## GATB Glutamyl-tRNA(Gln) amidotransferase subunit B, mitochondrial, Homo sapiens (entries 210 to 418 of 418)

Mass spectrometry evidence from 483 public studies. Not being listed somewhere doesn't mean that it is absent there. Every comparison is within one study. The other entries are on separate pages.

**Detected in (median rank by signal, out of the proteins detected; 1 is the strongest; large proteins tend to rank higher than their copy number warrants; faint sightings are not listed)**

- THP-1 cells [#3600 of 6100 (8 studies, middle half 2900 to 3800)]
- colorectal cancer organoids [#3700 of 6200 (1 study)]
- MOLM-13 cells [#4000 of 7600 (2 studies, 4000 to 4100)]
- U1 cells (Homo sapiens with Human immunodeficiency virus 1) [#3700 of 6400 (1 study)]
- cerebral organoids [#3800 of 6800 (2 studies, 2700 to 5000)]
- SK-MEL-147 cells [#4200 of 8000 (1 study)]
- A549-hACE2 cells [#3800 of 6700 (1 study)]
- OECM-1 cells [#3800 of 6700 (1 study)]
- embryonic stem cells [#4200 of 8100 (4 studies, 3400 to 4700)]
- interventricular septum [#3500 of 5400 (1 study)]
- A549 cells [#4000 of 7300 (16 studies, middle half 3400 to 4500)]
- peripheral blood leukemia cells [#3600 of 5800 (1 study)]
- kidney cortex [#3700 of 6200 (1 study)]
- ME-1 cells [#3600 of 5800 (1 study)]
- ovarian tumor [#4500 of 8900 (1 study)]
- osteoblasts [#4000 of 7100 (1 study)]
- 1BR3-hTERT cells [#4100 of 7400 (1 study)]
- A549-hACE2 cells (Homo sapiens with Severe acute respiratory syndrome coronavirus 2) [#3900 of 6700 (1 study)]
- GAMG cells [#4000 of 7000 (2 studies, 3700 to 4300)]
- skin tumor [#3800 of 6500 (1 study)]
- skin fibroblasts [#4100 of 7300 (2 studies, 3800 to 4400)]
- VL-17A cells [#3700 of 6100 (1 study)]
- MM6 cells [#3700 of 5900 (1 study)]
- MV4-11 cells [#4400 of 8400 (2 studies, 4100 to 4600)]
- MDA-MB-231 cells [#4000 of 6800 (10 studies, middle half 3500 to 4500)]
- aortic smooth muscle cells [#3500 of 5300 (1 study)]
- mesangial cells [#4000 of 6800 (1 study)]
- DU145 cells [#3800 of 6200 (2 studies, 3600 to 4000)]
- PC-3 cells [#4200 of 7500 (5 studies, 2000 to 4800)]
- neural stem cells [#4400 of 8400 (2 studies, 2800 to 6100)]
- SW480 cells [#4200 of 7400 (6 studies, 2900 to 5400)]
- MCF-7 cells [#4100 of 7000 (12 studies, middle half 3500 to 4600)]
- MCF7 and T47D cells [#4200 of 7400 (1 study)]
- U937 cells [#3900 of 6400 (3 studies, 2700 to 4000)]
- A-498 cells [#4200 of 7400 (1 study)]
- THP-1 macrophages [#3700 of 5600 (3 studies, 3300 to 4500)]
- CA1 region of hippocampus [#3600 of 5300 (1 study)]
- UM-UC-3 cells [#3500 of 5200 (1 study)]
- H460 cells [#4000 of 6500 (1 study)]
- iPSC-derived neuronal cells [#4300 of 7600 (1 study)]
- OCI-AML2 cells [#3800 of 6100 (1 study)]
- telencephalic organoids [#3800 of 5900 (1 study)]
- HFFF-TERT fibroblasts (Homo sapiens with human cytomegalovirus) [#3700 of 5800 (1 study)]
- DKFZ-BT40 cells [#3700 of 5600 (1 study)]
- exocrine pancreas [#4000 of 6700 (1 study)]
- KBM-7 cells [#4300 of 7500 (1 study)]
- medulloblastoma [#4300 of 7700 (2 studies, 4000 to 4700)]
- HEL cells [#3700 of 5500 (1 study)]
- SIG-M5 cells [#3800 of 5800 (1 study)]
- AsPC-1 cells [#4100 of 6700 (1 study)]
- glioblastoma cells [#4600 of 8700 (2 studies, 3300 to 5900)]
- LGG275 astrocytoma cells [#3600 of 5300 (1 study)]
- SD-1 cells [#3800 of 5700 (1 study)]
- PL-21 cells [#3800 of 5700 (1 study)]
- T-ALL cells [#4300 of 7500 (1 study)]
- pancreatic neuroendocrine neoplasm [#4200 of 7000 (1 study)]
- U2OS cells [#4300 of 7500 (8 studies, middle half 4200 to 4500)]
- NCI-H660 cells [#4900 of 9500 (1 study)]
- lung [#5000 of 9800 (2 studies, 4500 to 5400)]
- differentiated neural progenitor cells [#3900 of 5900 (1 study)]
- cortical organoids [#3900 of 6100 (1 study)]
- UT-7 cells [#3900 of 5900 (1 study)]
- Mono-Mac-6 cells [#3900 of 6000 (1 study)]
- kidney endothelial cells [#4700 of 8500 (1 study)]
- brain endothelial cells [#4700 of 8500 (1 study)]
- RS4;11 cells [#3900 of 5800 (1 study)]
- THP-1 macrophages (Homo sapiens with Vaccinia virus) [#4300 of 7200 (1 study)]
- NCI-H2030 cells [#4000 of 6200 (1 study)]
- EOL-1 cells [#3900 of 5900 (1 study)]
- iPSC-derived endothelial cells [#4200 of 6700 (1 study)]
- OPM-2 cells [#4600 of 8100 (1 study)]
- HFFF-TERT fibroblasts [#3900 of 5700 (1 study)]
- DKFZ-BT66 cells [#3900 of 5700 (1 study)]
- trophectoderm-like cells [#4800 of 8600 (1 study)]
- NB1 cells [#4700 of 8300 (2 studies, 4300 to 5200)]
- SNU-C5 cells (Homo sapiens with Escherichia coli) [#4900 of 9100 (1 study)]
- EA.hy926 cells [#4600 of 7900 (2 studies, 4200 to 5000)]
- jejunal enterocytes [#4100 of 6200 (1 study)]
- Ewing sarcoma cells [#4500 of 7300 (1 study)]
- SKM-1 cells [#4000 of 6000 (1 study)]
- lung endothelial cells [#4800 of 8500 (1 study)]
- leukemic stem/progenitor cells [#4600 of 7800 (1 study)]
- ARPE-19 cells [#4800 of 8300 (1 study)]
- midbrain organoids [#4200 of 6300 (1 study)]
- iPSC-derived myoblasts [#4000 of 5700 (1 study)]
- Flp-In 293 cells [#4600 of 7700 (1 study)]
- MelJuSo cells [#4300 of 6700 (1 study)]
- SNU-C5 cells [#4700 of 8000 (1 study)]
- mobilized peripheral blood CD34+ cells [#4800 of 8300 (1 study)]
- iPSC-derived retinal pigment epithelium [#4600 of 7600 (1 study)]
- aortic endothelial cells [#4900 of 8600 (1 study)]
- bone marrow plasma cells [#4100 of 5900 (1 study)]
- pericytes [#4300 of 6500 (1 study)]
- jejunal enteroids [#4400 of 6700 (1 study)]
- enteroids [#4200 of 6300 (1 study)]
- HEL92.1.7 cells [#4100 of 5800 (1 study)]
- KG-1 cells [#4200 of 6000 (1 study)]
- NB4 cells [#4200 of 6000 (1 study)]
- microglia [#4600 of 7200 (1 study)]
- liver endothelial cells [#5000 of 8400 (1 study)]
- pericytes (Homo sapiens with Human immunodeficiency virus 1 with Severe acute respiratory syndrome coronavirus 2) [#4400 of 6500 (1 study)]
- GP2d cells [#4300 of 6200 (1 study)]
- liver metastasis [#4600 of 7000 (1 study)]
- HUVEC [#5000 of 8500 (3 studies, 4200 to 5600)]
- cholangiocytes [#4800 of 7500 (1 study)]
- pericytes (Homo sapiens with Severe acute respiratory syndrome coronavirus 2) [#4400 of 6500 (1 study)]
- white matter [#4600 of 6900 (1 study)]
- iPSC-derived macrophages [#5300 of 9100 (1 study)]
- hepatic stellate cells [#4400 of 6400 (1 study)]
- intestinal organoid monolayers (Homo sapiens with microbial community) [#4400 of 6300 (1 study)]
- LPS141 cells [#4500 of 6600 (1 study)]
- LX-2 cells [#4800 of 7300 (2 studies, 4600 to 5000)]
- cultured cancer cells [#5100 of 8300 (1 study)]
- adrenal gland [#4700 of 6900 (2 studies, 4200 to 5200)]
- TEX cells [#4600 of 6800 (1 study)]
- PSN1 cells [#5400 of 8900 (1 study)]
- blood outgrowth endothelial cells [#5200 of 8300 (1 study)]
- HFFF-TERT fibroblasts (Homo sapiens with Vaccinia virus) [#4800 of 6900 (2 studies, 3900 to 5600)]
- EBC-1 cells [#4800 of 7100 (1 study)]
- COR-L24 cells [#5300 of 8500 (1 study)]
- NCI-H1568 cells [#4900 of 7200 (1 study)]
- lentoid bodies [#5400 of 8700 (1 study)]
- mammary xenograft tumor (Homo sapiens with Mus musculus) [#5200 of 8100 (1 study)]
- A549 cells (Homo sapiens with Influenza A virus) [#5500 of 8800 (2 studies, 4600 to 6300)]
- cardiac endothelial cells [#5400 of 8400 (1 study)]
- melanoma [#5000 of 7400 (2 studies, 5000 to 5100)]
- cancer cell lines [#5000 of 7300 (1 study)]
- head and neck squamous cell carcinoma tumor [#5700 of 9200 (1 study)]
- endothelial colony forming cells [#5400 of 8300 (1 study)]
- HFFF-TERT fibroblasts (Homo sapiens with Human betaherpesvirus 5) [#5300 of 7800 (1 study)]
- HMC3 cells [#5400 of 8100 (2 studies, 5200 to 5700)]
- MEL202 R625G-DEG cells [#5500 of 7900 (1 study)]

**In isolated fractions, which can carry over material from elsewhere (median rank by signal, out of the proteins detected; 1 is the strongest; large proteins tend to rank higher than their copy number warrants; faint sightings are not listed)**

- K562 cells, mitochondria [#550 of 3100 (1 study)]
- SH-SY5Y cells, mitochondria [#530 of 3000 (1 study)]
- HEK293T cells, mitochondria [#660 of 2700 (2 studies, 490 to 830)]
- glioblastoma cells, mitochondria-associated membranes [#1100 of 7500 (1 study)]
- K562 cells, mitochondria soluble fraction [#650 of 2200 (1 study)]
- HEK293 cells, mitochondria [#1300 of 5600 (4 studies, 160 to 2000)]

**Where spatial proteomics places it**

- mitochondrion [U2OS cells, NCI-H1975 cells, Flp-In 293 cells, MRC-5 cells, HFFF2 cells, fibroblasts, liver, HEK293 cells, SGBS adipocytes, THP-1 cells, iNeurons]

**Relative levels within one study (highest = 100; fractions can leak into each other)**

- autonomic ganglia cancer cell lines 100, biliary tract cancer cell lines 80, endometrium cancer cell lines 64, soft tissue cancer cell lines 60, down to haematopoietic and lymphoid cancer cell lines 39
- HCC1937 cells 100, SK-BR-3 cells 73, BT-549 cells 65, LCC2 cells 62, down to HCC1187 cells 51
- HCC1937 cells 100, HCC2157 cells 97, MDA-MB-453 cells 74, BT-549 cells 71, down to MDA-MB-231 cells 56
- SK-MEL-3 cells 100, RPMI-7951 cells 77, SK-MEL-1 cells 73, SH-4 cells 69, down to A375 cells 30
- SU.86.86 cells 100, KYSE-270 cells 72, TT cells 68, COR-L24 cells 24
- PLC/PRF/5 cells 100, HepG2 cells 95, Hep3B cells 92, HLF cells 90, down to SNU-387 cells 37
- Jurkat cells 100, SK-MEL-2 cells 86, K562 cells 85, A431 cells 66, down to SK-MEL-147 cells 41
- GIN8 cells 100, GIN28 cells 89, GIN31 cells 55, astrocytes 44
- GIN28 cells membranes 100, GIN8 cells membranes 58, astrocytes membranes 34, GIN31 cells membranes 21
- KURAMOCHI cells 100, A2780 cells 99, IGROV1 cells 83, JHOC-5 cells 79, down to CaOV3 cells 45
- fractions of neural stem cells: cytosol 100, whole 64, nucleus 25
- NOMO-1 cells 100, K562 cells 58, MOLM-16 cells 47
- fractions of HEK293T cells: whole 100, REEP5-positive ER membrane vesicles 63, microsomes 33
- fractions of MDA-MB-231 cells: motile vesicles 100, blebbisomes 43, large extracellular vesicles 28

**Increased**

- RTCB knockout vs non-targeting control, both pre-treated with interferon alpha, in human A549 lung adenocarcinoma cells pre-treated with interferon alpha: quantified only in RTCB KO (n=4)
- EBV infection (4 days) vs uninfected, in primary B cells isolated from human peripheral blood and cultured: 1.4-fold (n=3)
- EBV infection (7 days) vs uninfected, in primary B cells isolated from human peripheral blood and cultured: 1.4-fold (n=3)
- HCMV infection (72 h) vs mock, in ZAP knockout cells, in human HFF-1 foreskin fibroblasts: quantified only in KO HCMV 72h (n=4)
- Torin2 (24 h) vs DMSO, in human HMC3 microglial cells: 1.5-fold (n=3)
- day 60 vs day 5 of maturation, cTnC D65A mutant, in human iPSC-derived cardiomyocytes: 2.7-fold (n=3)
- day 7 of neuronal differentiation vs undifferentiated iPSCs, in human KOLF2.1J iPSCs differentiated into neurons in culture: 2.8-fold (n=5)
- day 10 of neuronal differentiation vs undifferentiated iPSCs, in human KOLF2.1J iPSCs differentiated into neurons in culture: 7-fold (n=5)
- day 14 of neuronal differentiation vs undifferentiated iPSCs, in human KOLF2.1J iPSCs differentiated into neurons in culture: 7.1-fold (n=5)
- day 21 of neuronal differentiation vs undifferentiated iPSCs, in human KOLF2.1J iPSCs differentiated into neurons in culture: 7.4-fold (n=5)
- day 28 of neuronal differentiation vs undifferentiated iPSCs, in human KOLF2.1J iPSCs differentiated into neurons in culture: 6.8-fold (n=5)
- day 17 of differentiation vs day 0 iPSCs, in human Ff-I01 iPSCs differentiated into hepatocyte-like cells in 2D culture: 1.5-fold (n=2)
- co-culture with neural progenitor cells vs spheroids alone, in human MCF-7 breast cancer cells FACS-sorted from 3D spheroids: 1.4-fold (n=4)
- day 10 vs day 1 of differentiation, with IGF1, in primary human myotubes differentiated in culture from skeletal muscle myoblasts in serum-free medium: 2.2-fold (n=4)

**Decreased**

- c9+FTLD-TDP vs healthy control, in brain tissue from human donors: 3.7-fold (n=10)
- 5 µM FRB56 vs untreated, in patient-derived GNS166 glioma stem cells cultured as adherent neural stem cell cultures: 1.7-fold (n=4)
- COX6B1 knockout vs wild type, in human HEK293 cells: 1.7-fold (n=3)
- MVA infection with cytosine arabinoside (18 h) vs mock-infected, in human HFFF-TERT telomerase-immortalised foreskin fibroblasts: 1.4-fold (n=2)
- elesclomol with CuCl2 vs vehicle (DMSO), in human HT-1080 fibrosarcoma cells: 1.4-fold (n=3)
- 50 µM mitragynine (24 h) vs DMSO vehicle, in human HT-29 colorectal adenocarcinoma cells: quantified only in vehicle control (n=5)
- hydrogen peroxide (2 h, lysed 24 h later) vs untreated, in proliferative early-passage human IMR90 lung fibroblasts: 1.6-fold (n=3)
- induced hepatocytes vs iPSCs, both control, in induced hepatocytes differentiated from human iPSCs in culture vs human induced pluripotent stem cells: 2.1-fold (n=5)
- Ngn2-induced neurons (18 days) vs hiPSCs, in human hiPSC-derived Ngn2-induced neurons vs human hiPSCs: 3-fold (n=2)
- day 12 vs day 0 of neuronal differentiation, in H9 human embryonic stem cells differentiating into induced neurons by NGN2 induction: 1.3-fold (n=2)
- iPSC-derived endothelial cells (day 21) vs undifferentiated iPSCs, in human iPSC-derived endothelial cells vs human induced pluripotent stem cells: 2.2-fold (n=3)
- day 4 of differentiation vs day 0 iPSCs, in human Ff-I01 iPSCs differentiated into hepatocyte-like cells in 2D culture: 1.6-fold (n=2)
- MYLIP knockdown vs non-targeting control, in lysosomes isolated by Lyso-IP from human K562 CRISPRi cells (total lysosomal extract): 1.5-fold (n=3)
- radioresistant vs parental (radiosensitive), in human MDA-MB-231 triple-negative breast cancer cells: quantified only in parental (n=3)
- 100 nM crenolanib vs DMSO control, in human MOLM-14 acute myeloid leukemia cells: 1.4-fold (n=3)
- PC3 prostate cancer cells vs benign RWPE-1 cells, both in MEM, in human PC3 prostate cancer cells vs human RWPE-1 benign prostate epithelial cells: 1.8-fold (n=3)
- compound T (48 h) vs DMSO, in human PC3 cells: 1.5-fold (n=3)
- day 3 vs day 0 of neuronal induction, 2D culture, in human ReNcell neural stem cells differentiated into neurons: 1.6-fold (n=2)
- day 8 vs day 0 of neuronal induction, 2D culture, in human ReNcell neural stem cells differentiated into neurons: 1.6-fold (n=2)
- day 18 vs day 0 of neuronal induction, 2D culture, in human ReNcell neural stem cells differentiated into neurons: 1.4-fold (n=2)
- day 8 vs day 0 of neuronal induction, 3D culture, in human ReNcell neural stem cells differentiated into neurons: 1.9-fold (n=2)
- day 18 vs day 0 of neuronal induction, 3D culture, in human ReNcell neural stem cells differentiated into neurons: 2.2-fold (n=2)
- palbociclib 6 days vs 2 days, in human RPE1 cells arrested in G1 with palbociclib: 1.4-fold (n=3)
- palbociclib alone (enlarged) vs palbociclib plus Torin1 for 6 days, in human RPE1 cells arrested in G1 with palbociclib: 1.6-fold (n=3)
- CTCF degradation by IAA (48 h) vs untreated, in human SEM B-cell acute lymphoblastic leukemia cells carrying an auxin-inducible degron on CTCF: 1.3-fold (n=3)
- retinoic acid (7 days) vs vehicle, in human SH-SY5Y neuroblastoma cells: 5.5-fold (n=3)
- MZ1-resistant vs parental, in human SUM159 breast cancer cells: 1.9-fold (n=4)

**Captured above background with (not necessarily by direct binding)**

- StcE E447D pull-down vs unenriched lysate, in StcE E447D mucin pull-downs from human Capan-2 pancreatic cancer cell lysate vs human Capan-2 pancreatic cancer cell lysate: 20-fold (n=3)
- MTS-APEX2 labelling pull-down vs negative control, in streptavidin pull-downs of biotin-labelled proteins from human HEK293 cells expressing mitochondrial matrix-targeted APEX2: quantified only in MTS-APEX2 (n=3)
- eGFP-FAN1 pull-down vs parental cells without GFP-FAN1, in GFP-Trap pull-downs from nuclear-enriched extracts of human HEK293 Flp-In T-REx cells: quantified only in eGFP-FAN1 bait (n=4)
- anti-SSBP1 antibody vs control IgG, in antibody-guided proximity-labeling pull-downs from human HEK293T cells: 5-fold (n=3)
- lysosomal APEX2 (LAMP1) vs cytosolic APEX2 (NES), in streptavidin pull-downs of APEX2-biotinylated proteins from human HEK293T cells: 6.1-fold (n=3)

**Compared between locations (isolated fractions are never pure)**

- membrane/organelle fraction vs cytosol, resting cells, in Homo sapiens CD4+ T cells: 4-fold higher (n=3)
- foreskin fibroblasts vs H9 embryonic stem cells, in Homo sapiens: 1.3-fold lower (n=3)
- microsomes vs cell lysate, in human HEK293T cells expressing cleavable epitope-tagged REEP5: 3.1-fold lower (n=3)
- microsomes vs cell lysate, in human HEK293T cells expressing cleavable epitope-tagged SEC61b: 2.6-fold lower (n=3)
- HepG2 cells vs PH5CH hepatocytes, in Homo sapiens: 1.6-fold higher (n=3)
- HUVECs vs iPSCs, in Homo sapiens: 2.9-fold lower (n=3)
- KURAMOCHI vs NIHOVCAR3 cells, in Homo sapiens: 1.7-fold higher (n=6)
- KURAMOCHI vs CAOV3 cells, in Homo sapiens: 2.2-fold higher (n=6)
- nucleus vs cytosol, in human neural stem cells: 4-fold lower (n=4)